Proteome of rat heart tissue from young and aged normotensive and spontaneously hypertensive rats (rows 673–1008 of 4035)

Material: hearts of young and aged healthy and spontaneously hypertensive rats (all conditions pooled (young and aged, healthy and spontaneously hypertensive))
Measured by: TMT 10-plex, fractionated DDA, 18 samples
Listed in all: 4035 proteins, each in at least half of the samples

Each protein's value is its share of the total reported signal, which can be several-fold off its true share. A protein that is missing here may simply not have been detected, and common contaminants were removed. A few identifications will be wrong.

4'-phosphopantetheine phosphatase (Pank4): 0.031%; 26S proteasome non-ATPase regulatory subunit 13 (Psmd13): 0.031%; GTP:AMP phosphotransferase AK3, mitochondrial (Ak3): 0.031%; Calmodulin-3 (Calm3): 0.031%; DNA damage-binding protein 1 (NP_741992.2): 0.031%, found in 9 of 18; Elongation factor 1-alpha 2 (Eef1a2): 0.031%; splicing factor, proline- and glutamine-rich (NP_001020442.1): 0.031%; phosphomannomutase 2 (NP_001100443.1): 0.031%; NADPH--cytochrome P450 reductase (Por): 0.031%; V-type proton ATPase catalytic subunit A (NP_001101788.1): 0.031%; tetratricopeptide repeat protein 38 (NP_001123971.1): 0.031%; myosin-10 isoform X1 (XP_017453036.1): 0.031%; LIM and cysteine-rich domains protein 1 (NP_001008562.1): 0.031%; RNA-binding motif protein, X chromosome retrogene-like (Rbmxrtl): 0.03%; Eukaryotic translation initiation factor 2 subunit 3, X-linked (Eif2s3): 0.03%; ADP/ATP translocase 2 (Slc25a5): 0.03%; oxysterol-binding protein 1 isoform X1 (XP_006231152.1): 0.03%; peptidyl-prolyl cis-trans isomerase FKBP3 (NP_001100206.2): 0.03%; 60S ribosomal protein L3-like (NP_001178518.1): 0.03%; COP9 signalosome complex subunit 4 (Cops4): 0.03%; voltage-dependent calcium channel subunit alpha-2/delta-1 isoform X1 (XP_006236043.1): 0.03%.
Mitochondrial potassium channel ATP-binding subunit (Abcb8): 0.03%; SH3 domain-containing kinase-binding protein 1 (Sh3kbp1): 0.03%; ubiquitin carboxyl-terminal hydrolase 14 isoform X1 (XP_006254458.1): 0.03%; 3-mercaptopyruvate sulfurtransferase (Mpst): 0.03%; glutaryl-CoA dehydrogenase, mitochondrial (NP_001102366.1): 0.03%; 1-phosphatidylinositol 4,5-bisphosphate phosphodiesterase beta-4 isoform X1 (XP_006235150.1): 0.03%; NADPH:adrenodoxin oxidoreductase, mitochondrial (Fdxr): 0.03%; calcium-binding protein 39 isoform X1 (XP_006245437.1): 0.03%; Glycerol-3-phosphate dehydrogenase, mitochondrial (Gpd2): 0.03%; Staphylococcal nuclease domain-containing protein 1 (Snd1): 0.029%; Serine-threonine kinase receptor-associated protein (Strap): 0.029%; Ras-related protein Rab-7a (Rab7a): 0.029%; Glutamyl aminopeptidase (Enpep): 0.029%; High mobility group protein B1 (Hmgb1): 0.029%; programmed cell death 6-interacting protein (NP_001025081.2): 0.029%, found in 9 of 18; acyl-CoA synthetase family member 3, mitochondrial isoform X1 (XP_574249.5): 0.029%; dnaJ homolog subfamily A member 2 (NP_114468.2): 0.029%; Erlin-2 (Erlin2): 0.029%; nucleoprotein TPR (NP_001100655.2): 0.029%; Sorbitol dehydrogenase (Sord): 0.029%; proteasome subunit alpha type-7 (NP_001008218.1): 0.029%.
Geranylgeranyl transferase type-2 subunit alpha (Rabggta): 0.029%; Caveolae-associated protein 4 (Cavin4): 0.029%; NADH-cytochrome b5 reductase 3 (Cyb5r3): 0.029%; ribosome-binding protein 1 isoform X1 (XP_230637.6): 0.029%; Ras-related protein Rab-12 (Rab12): 0.029%; Heterogeneous nuclear ribonucleoprotein A3 (Hnrnpa3): 0.029%; Glycerol-3-phosphate phosphatase (Pgp): 0.029%; Tyrosine--tRNA ligase, cytoplasmic (Yars1): 0.029%; asporin (XP_008769779.1): 0.029%; Heat shock protein beta-8 (Hspb8): 0.029%; complex I intermediate-associated protein 30, mitochondrial (NP_001099970.1): 0.029%; Heterogeneous nuclear ribonucleoprotein D0 (Hnrnpd): 0.029%; trifunctional purine biosynthetic protein adenosine-3 (NP_001011899.2): 0.028%; Neurolysin, mitochondrial (Nln): 0.028%; Microtubule-associated protein 1B (Map1b): 0.028%; Protein phosphatase 1 regulatory subunit 7 (Ppp1r7): 0.028%; Tropomyosin alpha-4 chain (Tpm4): 0.028%; 26S proteasome non-ATPase regulatory subunit 4 (NP_112621.1): 0.028%; Eukaryotic translation initiation factor 5A-1 (Eif5a): 0.028%; transforming acidic coiled-coil-containing protein 2 isoform 1 (NP_001004415.1): 0.028%; ATP synthase F(0) complex subunit f, mitochondrial (Atp5mf): 0.028%.
Apolipoprotein E (Apoe): 0.028%; NADH dehydrogenase [ubiquinone] iron-sulfur protein 7, mitochondrial (NP_001008525.1): 0.028%; flotillin-2 isoform X3 (XP_006247014.2): 0.028%; Hsp90 co-chaperone Cdc37 (Cdc37): 0.028%; cullin-5 isoform X1 (XP_006243152.1): 0.028%; adenosine kinase isoform X1 (XP_006251693.1): 0.028%; ubiquitin carboxyl-terminal hydrolase 24 (NP_001258135.1): 0.028%; protein phosphatase 1 regulatory subunit 3A (NP_001102692.1): 0.028%; A-kinase anchor protein 1, mitochondrial isoform X1 (XP_006247129.1): 0.028%; dystonin isoform X1 (XP_017452259.1): 0.028%, found in 9 of 18; flavin reductase (NADPH) (NP_001099706.1): 0.028%; CAP-Gly domain-containing linker protein 1 isoform X1 (XP_017453938.1): 0.028%, found in 9 of 18; [Pyruvate dehydrogenase (acetyl-transferring)] kinase isozyme 2, mitochondrial (Pdk2): 0.028%; cytochrome c oxidase subunit 7A2 like isoform X1 (XP_006239742.1): 0.028%; cadherin-13 precursor (NP_620244.1): 0.028%; Calpastatin (Cast): 0.027%; Damage-control phosphatase ARMT1 (Armt1): 0.027%; Threonine--tRNA ligase, mitochondrial (Tars2): 0.027%; fumarylacetoacetate hydrolase domain-containing protein 2 isoform X1 (XP_006235022.1): 0.027%; eukaryotic translation initiation factor 5 (XP_006240670.1): 0.027%; Transferrin receptor protein 1 (Tfrc): 0.027%.
Clathrin light chain B (Cltb): 0.027%; FYVE and coiled-coil domain-containing protein 1 isoform X1 (XP_017451091.1): 0.027%; NADP-dependent malic enzyme (NP_036732.2): 0.027%; eukaryotic translation initiation factor 4 gamma 2 (NP_001017374.2): 0.027%; Rho GDP-dissociation inhibitor 1 (Arhgdia): 0.027%; eukaryotic initiation factor 4A-I isoform X1 (XP_006246686.1): 0.027%; Small ribosomal subunit protein uS4 (Rps9): 0.027%; L-2-hydroxyglutarate dehydrogenase, mitochondrial (NP_001101498.1): 0.027%; Thymosin beta-4 (Tmsb4x): 0.027%; rho GTPase-activating protein 1 isoform X1 (XP_017447206.1): 0.027%; NADH dehydrogenase [ubiquinone] iron-sulfur protein 5 (XP_002729126.1): 0.027%; ATPase family AAA domain-containing protein 1 isoform X1 (XP_017444794.1): 0.027%; 14-3-3 protein eta (Ywhah): 0.027%; pyruvate dehydrogenase [acetyl-transferring]-phosphatase 1, mitochondrial isoform X1 (XP_006237969.1): 0.027%; Protein FAM162A (Fam162a): 0.027%; aspartyl aminopeptidase isoform X1 (XP_006245246.1): 0.027%; eukaryotic translation initiation factor 4B (NP_001008325.1): 0.027%; Echinoderm microtubule-associated protein-like 1 (Eml1): 0.027%; Biglycan (Bgn): 0.027%; heterogeneous nuclear ribonucleoprotein Q isoform X1 (XP_006243575.1): 0.027%; Reticulon-4 (Rtn4): 0.027%.
Xaa-Pro aminopeptidase 1 (Xpnpep1): 0.027%; Protein disulfide-isomerase A4 (Pdia4): 0.026%; NADH dehydrogenase [ubiquinone] flavoprotein 3, mitochondrial isoform 1 (NP_072129.2): 0.026%; Thimet oligopeptidase (Thop1): 0.026%; Proliferation-associated protein 2G4 (Pa2g4): 0.026%; 26S proteasome regulatory subunit 7 (Psmc2): 0.026%; STE20-like serine/threonine-protein kinase isoform X1 (XP_006231620.1): 0.026%; Prostaglandin reductase 1 (Ptgr1): 0.026%; UPF0317 protein C14orf159 homolog, mitochondrial isoform X1 (XP_006240501.1): 0.026%; Ribonuclease inhibitor (Rnh1): 0.026%; Transcription factor A, mitochondrial (Tfam): 0.026%; RNA-binding protein FXR1 (Fxr1): 0.026%; kelch-like protein 31 (NP_001101640.1): 0.026%; vesicular integral-membrane protein VIP36 precursor (NP_001108496.1): 0.026%; F-actin-capping protein subunit beta isoform X2 (XP_006239234.1): 0.026%; MAP7 domain-containing protein 1 (NP_001102908.1): 0.026%; vacuolar protein sorting-associated protein 13D isoform X1 (XP_006239411.1): 0.026%; core histone macro-H2A.1 isoform X1 (XP_006253636.1): 0.026%; Proteasome subunit alpha type-3 (Psma3): 0.026%; exportin-2 (NP_001102077.1): 0.026%; Coatomer subunit beta' (Copb2): 0.026%.
Glypican-1 (Gpc1): 0.026%; collagen alpha-1(XV) chain precursor (NP_001094005.1): 0.026%; 26S protease regulatory subunit 10B (NP_001093979.1): 0.026%; Carboxymethylenebutenolidase homolog (Cmbl): 0.026%; ATP synthase subunit delta, mitochondrial isoform X1 (XP_006240907.1): 0.026%; Iron-sulfur clusters transporter ABCB7, mitochondrial (Abcb7): 0.026%; ATP synthase subunit s, mitochondrial (Dmac2l): 0.025%; Elongin-B (Elob): 0.025%; mitochondrial carrier homolog 2 isoform 1x (NP_001304259.1): 0.025%; Coatomer subunit delta (Arcn1): 0.025%; Alpha-2-HS-glycoprotein (Ahsg): 0.025%; Receptor expression-enhancing protein 5 (Reep5): 0.025%; 26S proteasome non-ATPase regulatory subunit 11 isoform X1 (XP_006247049.1): 0.025%; complement C5 isoform X1 (XP_008760020.1): 0.025%; thioredoxin reductase 1, cytoplasmic (NP_113802.2): 0.025%; rho guanine nucleotide exchange factor 7 isoform X1 (XP_008769598.1): 0.025%; C-_U-editing enzyme APOBEC-2 (NP_001100353.1): 0.025%; AFG1-like ATPase (Afg1l): 0.025%; phosphoglucomutase-2 isoform X1 (XP_006251058.1): 0.025%; HBS1-like protein isoform X1 (XP_017444473.1): 0.025%; integrin alpha-6 isoform X1 (XP_006234413.1): 0.025%.
26S proteasome regulatory subunit 8 (Psmc5): 0.025%; actin-related protein 2/3 complex subunit 2 isoform X1 (XP_006245228.1): 0.025%; E3 ubiquitin-protein ligase UBR4 isoform X1 (XP_006239262.1): 0.025%; Proteasome subunit beta type-3 (Psmb3): 0.025%; far upstream element-binding protein 1 isoform X6 (XP_008759777.1): 0.025%; Small ribosomal subunit protein eS19 (Rps19): 0.025%; ATP-dependent RNA helicase DDX19A (NP_001005381.2): 0.025%; Serine protease inhibitor (NP_872280.1): 0.025%; ecto-ADP-ribosyltransferase 3 isoform X1 (XP_008768249.1): 0.025%; non-muscle caldesmon isoform X3 (XP_008760985.1): 0.025%; Complement component 1 Q subcomponent-binding protein, mitochondrial (C1qbp): 0.025%; NADH dehydrogenase [ubiquinone] 1 beta subcomplex subunit 9 (NP_001120766.1): 0.025%; ubiquitin-conjugating enzyme E2 variant 2 isoform X1 (XP_017453380.1): 0.025%; serine protease inhibitor A3K isoform X1 (XP_006240520.1): 0.025%; aminoacyl tRNA synthase complex-interacting multifunctional protein 1 (NP_446209.1): 0.025%; Translationally-controlled tumor protein (Tpt1): 0.025%; Bifunctional epoxide hydrolase 2 (Ephx2): 0.025%; kinesin light chain 1 isoform X1 (XP_006240683.1): 0.025%; Cell division control protein 42 homolog (Cdc42): 0.025%; collagen alpha-1(XIV) chain precursor (NP_001124020.1): 0.025%; Acid ceramidase (Asah1): 0.025%.
Eukaryotic translation initiation factor 3 subunit C (Eif3c): 0.025%; C-terminal-binding protein 1 isoform X1 (XP_006251287.1): 0.024%; ferrochelatase, mitochondrial isoform X1 (XP_006254912.1): 0.024%; Guanine nucleotide-binding protein G(i) subunit alpha-2 (Gnai2): 0.024%; syntaxin-binding protein 3 (NP_446089.1): 0.024%; histidine-rich glycoprotein isoform X1 (XP_017453353.1): 0.024%; cysteine desulfurase, mitochondrial (NP_445914.2): 0.024%; Small ribosomal subunit protein uS17 (Rps11): 0.024%; Small ribosomal subunit protein uS5 (Rps2): 0.024%; ribosome-releasing factor 2, mitochondrial (NP_001094135.1): 0.024%; Collagen alpha-2(I) chain (Col1a2): 0.024%; Growth factor receptor-bound protein 2 (Grb2): 0.024%; caseinolytic peptidase B protein homolog isoform X1 (XP_008758018.1): 0.024%; Apolipoprotein A-IV (Apoa4): 0.024%; Adenylate kinase 4, mitochondrial (Ak4): 0.024%; sodium/calcium exchanger 1 isoform X1 (XP_006239722.1): 0.024%; Small ribosomal subunit protein uS8 (Rps15a): 0.024%; NSFL1 cofactor p47 isoform X1 (XP_006235316.1): 0.024%; complement factor I isoform X1 (XP_008759748.1): 0.024%; Heterogeneous nuclear ribonucleoprotein L (Hnrnpl): 0.024%; Dipeptidyl peptidase 3 (Dpp3): 0.024%.
pyridine nucleotide-disulfide oxidoreductase domain-containing protein 2 isoform X1 (XP_008758646.1): 0.024%; protein furry homolog (NP_001163869.1): 0.024%; interleukin enhancer-binding factor 3 isoform X1 (XP_008764212.1): 0.024%; Caprin-1 (Caprin1): 0.024%; 40S ribosomal protein S12 (NP_113897.2): 0.024%; GMP reductase 1 (Gmpr): 0.024%; eukaryotic translation initiation factor 2 subunit 2 (NP_955412.1): 0.024%; threonine--tRNA ligase, cytoplasmic isoform X1 (XP_006232130.1): 0.024%; Carbonic anhydrase 2 (Ca2): 0.024%; Small ribosomal subunit protein uS13 (Rps18): 0.024%; enoyl-CoA hydratase domain-containing protein 2, mitochondrial (NP_001100145.1): 0.024%; Lactadherin (Mfge8): 0.024%; platelet glycoprotein 4 (NP_113749.2): 0.024%; Complement component C9 (C9): 0.024%; Amine oxidase [copper-containing] 3 (Aoc3): 0.024%; Oxaloacetate tautomerase FAHD1, mitochondrial (Fahd1): 0.024%; GMP synthase [glutamine-hydrolyzing] (Gmps): 0.024%; ATP synthase F(1) complex subunit epsilon, mitochondrial (Atp5f1e): 0.024%; Small COPII coat GTPase SAR1B (Sar1b): 0.024%; gamma-sarcoglycan (NP_001006994.1): 0.024%; DNA damage-binding protein 1 isoform X1 (XP_006231133.1): 0.024%, found in 9 of 18.
Endoribonuclease LACTB2 (Lactb2): 0.024%; CDGSH iron-sulfur domain-containing protein 3, mitochondrial isoform X1 (XP_006247331.1): 0.024%; Eukaryotic translation initiation factor 3 subunit B (Eif3b): 0.024%; Proteasome subunit alpha type-4 (Psma4): 0.024%; von Willebrand factor isoform X1 (XP_008761501.1): 0.024%; prolow-density lipoprotein receptor-related protein 1 isoform X1 (XP_008763615.1): 0.024%; 26S proteasome regulatory subunit 6B (Psmc4): 0.024%; guanylate-binding protein 1 (XP_008759760.1): 0.024%; Echinoderm microtubule-associated protein-like 2 (Eml2): 0.024%; 26S proteasome regulatory subunit 4 (Psmc1): 0.023%; UDP-glucose:glycoprotein glucosyltransferase 1 (Uggt1): 0.023%; Omega-amidase NIT2 (Nit2): 0.023%; FAST kinase domain-containing protein 4 (Tbrg4): 0.023%; prothrombin precursor (NP_075213.2): 0.023%; Integrin beta-1 (Itgb1): 0.023%; lysophosphatidic acid phosphatase type 6 (NP_001026815.1): 0.023%; phenylalanine--tRNA ligase beta subunit (NP_001004252.1): 0.023%; glutamyl-tRNA(Gln) amidotransferase subunit B, mitochondrial (XP_003749360.1): 0.023%; Monocarboxylate transporter 1 (Slc16a1): 0.023%; Mitochondrial inner membrane m-AAA protease component paraplegin (Spg7): 0.023%; UV excision repair protein RAD23 homolog B (Rad23b): 0.023%.
Small ribosomal subunit protein eS6 (Rps6): 0.023%; 28S ribosomal protein S22, mitochondrial (NP_001070998.1): 0.023%; valacyclovir hydrolase precursor (NP_001032283.1): 0.023%; ATP-binding cassette sub-family A member 8-A isoform X1 (XP_006247673.1): 0.023%; Eukaryotic translation initiation factor 3 subunit J (Eif3j): 0.023%; Triadin (Trdn): 0.023%; integrin beta-1 isoform X1 (XP_006255886.1): 0.023%; beta-2-glycoprotein 1 precursor (NP_001009626.1): 0.023%; Aspartate--tRNA ligase, mitochondrial (Dars2): 0.023%; MAP kinase-activated protein kinase 2 isoform X1 (XP_017454181.1): 0.023%; dystrobrevin alpha isoform X1 (XP_017456567.1): 0.023%, found in 9 of 18; Chondroitin sulfate proteoglycan 4 (Cspg4): 0.023%; heterogeneous nuclear ribonucleoprotein U-like protein 2 (NP_001292149.1): 0.023%; Heterogeneous nuclear ribonucleoprotein F (Hnrnpf): 0.023%; mitochondrial import inner membrane translocase subunit TIM50 (XP_003748854.1): 0.023%; caveolin-1 isoform alpha (NP_113744.2): 0.023%; heterogeneous nuclear ribonucleoprotein C isoform X1 (XP_017455104.1): 0.023%; heat shock protein beta-7 (NP_113795.1): 0.023%; F-actin-capping protein subunit beta isoform X1 (XP_006239233.1): 0.023%; Extended synaptotagmin-1 (Esyt1): 0.023%; iron-sulfur cluster assembly enzyme ISCU, mitochondrial (NP_001099406.1): 0.023%.
26S proteasome non-ATPase regulatory subunit 5 (NP_001100039.2): 0.023%; signal transducer and activator of transcription 1-alpha/beta isoform alpha (NP_116001.2): 0.023%; E3 ubiquitin-protein ligase NEDD4 (Nedd4): 0.023%; Band 3 anion transport protein (Slc4a1): 0.023%; integrin alpha-5 (NP_001101588.1): 0.023%; Proteasome subunit alpha type-6 (Psma6): 0.023%; Signal transducer and activator of transcription 3 (Stat3): 0.023%; alpha-sarcoglycan precursor (NP_001100509.1): 0.023%; microfibrillar-associated protein 5 precursor (NP_001102114.1): 0.023%; acylphosphatase-2 (NP_001162616.1): 0.022%; ATPase inhibitor, mitochondrial (Atp5if1): 0.022%; eukaryotic translation initiation factor 3 subunit L (NP_001029306.1): 0.022%; Coatomer subunit beta (Copb1): 0.022%; NAD(P)H-hydrate epimerase (Naxe): 0.022%; Phosphatidylinositol-3-phosphatase SAC1 (Sacm1l): 0.022%; complement factor B precursor (NP_997631.2): 0.022%; copine-3 (NP_001101387.2): 0.022%; Ribose-phosphate pyrophosphokinase 1 (Prps1): 0.022%; Mitochondrial import receptor subunit TOM34 (Tomm34): 0.022%; zyxin isoform X1 (XP_006236449.1): 0.022%; Delta-aminolevulinic acid dehydratase (Alad): 0.022%.
clusterin isoform X1 (XP_006252156.1): 0.022%; NADH-ubiquinone oxidoreductase chain 5 (Mt-nd5): 0.022%; Serine/threonine-protein phosphatase PP1-beta catalytic subunit (Ppp1cb): 0.022%; Integrin alpha-1 (Itga1): 0.022%; eukaryotic initiation factor 4A-II isoform X1 (XP_006248596.1): 0.022%; zinc-binding alcohol dehydrogenase domain-containing protein 2 (NP_001099599.1): 0.022%; E3 ubiquitin-protein ligase HECTD1 isoform X1 (XP_006240148.1): 0.022%; eIF-2-alpha kinase activator GCN1 (NP_001162135.1): 0.022%; Mitochondrial-processing peptidase subunit beta (Pmpcb): 0.022%; Bifunctional phosphoribosylaminoimidazole carboxylase/phosphoribosylaminoimidazole succinocarboxamide synthetase (Paics): 0.022%; inter-alpha-trypsin inhibitor heavy chain H3 isoform X1 (XP_006252711.1): 0.022%; T-kininogen 2 (P08932): 0.022%; Protein argonaute-2 (Ago2): 0.022%; LOW QUALITY PROTEIN: transcriptional activator protein Pur-alpha (XP_006254682.1): 0.022%; interferon-induced GTP-binding protein Mx2 isoform X1 (XP_006248212.1): 0.022%; S-phase kinase-associated protein 1 (Skp1): 0.022%; 5-oxoprolinase isoform X1 (XP_006241833.1): 0.022%; ATP-binding cassette sub-family C member 9 (Abcc9): 0.022%; SH3 domain-binding glutamic acid-rich protein isoform X1 (XP_006248246.1): 0.022%; Ras-related protein Rab-11B (Rab11b): 0.022%; Microtubule-associated protein RP/EB family member 3 (Mapre3): 0.022%.
Heterogeneous nuclear ribonucleoprotein H2 (Hnrnph2): 0.022%; uncharacterized protein LOC102555814 isoform X1 (XP_006233454.1): 0.022%; Glutathione S-transferase P (Gstp1): 0.021%; cullin-2 isoform X1 (XP_006254134.1): 0.021%; MICOS complex subunit MIC26 (NP_001186107.1): 0.021%; dystrobrevin alpha isoform X2 (XP_017456568.1): 0.021%, found in 9 of 18; Fascin (Fscn1): 0.021%; acyl-coenzyme A thioesterase 13 (NP_001099581.1): 0.021%; dnaJ homolog subfamily C member 7 isoform X1 (XP_006247373.1): 0.021%; Glutathione peroxidase 3 (Gpx3): 0.021%; mitogen-activated protein kinase kinase kinase MLT isoform X1 (XP_017447816.1): 0.021%; calumenin isoform a precursor (NP_071980.2): 0.021%; Large ribosomal subunit protein uL23 (Rpl23a): 0.021%; dnaJ homolog subfamily A member 3, mitochondrial isoform 1 (NP_001033684.1): 0.021%; cytoskeleton-associated protein 5 isoform X1 (XP_017447662.1): 0.021%; LIM and senescent cell antigen-like-containing domain protein 1 isoform X2 (XP_006256447.1): 0.021%; glycogen synthase kinase-3 beta isoform X1 (XP_006248435.1): 0.021%; Protein phosphatase 3 catalytic subunit alpha (Ppp3ca): 0.021%; COP9 signalosome complex subunit 2 isoform X1 (XP_006234963.1): 0.021%; basic leucine zipper and W2 domain-containing protein 1 isoform X1 (XP_006245062.2): 0.021%; Ras-related protein Rab-14 (Rab14): 0.021%.
Acylamino-acid-releasing enzyme (Apeh): 0.021%; protein CDV3 homolog isoform X3 (XP_006243721.1): 0.021%; Putative hydrolase DDAH2 (Ddah2): 0.021%; mitochondrial Rho GTPase 1 isoform X1 (XP_017452795.1): 0.021%; F-actin-capping protein subunit alpha-2 (Capza2): 0.021%; quinone oxidoreductase-like protein 2 isoform X1 (XP_008767839.1): 0.021%; single-stranded DNA-binding protein, mitochondrial precursor (NP_899157.2): 0.021%; 60S ribosomal protein L28 isoform X1 (XP_006228350.1): 0.021%; ras-related protein R-Ras2 (NP_001013452.1): 0.021%; Carnitine O-palmitoyltransferase 1, liver isoform (Cpt1a): 0.021%; Septin-2 (Septin2): 0.021%; LOW QUALITY PROTEIN: collagen alpha-2(IV) chain isoform X1 (XP_008769639.1): 0.021%; Disks large homolog 1 (Dlg1): 0.021%; heterogeneous nuclear ribonucleoprotein L isoform X1 (XP_008762495.1): 0.021%; CCA tRNA nucleotidyltransferase 1, mitochondrial isoform X1 (XP_008761413.1): 0.021%; Mitochondrial import inner membrane translocase subunit Tim10 (Timm10): 0.021%; dual specificity mitogen-activated protein kinase kinase 3 (NP_001094144.1): 0.021%; type I inositol 1,4,5-trisphosphate 5-phosphatase isoform X1 (XP_006230548.1): 0.021%; Serine protease inhibitor A3N (Serpina3n): 0.021%; alpha-protein kinase 3 (NP_001178824.1): 0.021%; L-xylulose reductase (Dcxr): 0.021%.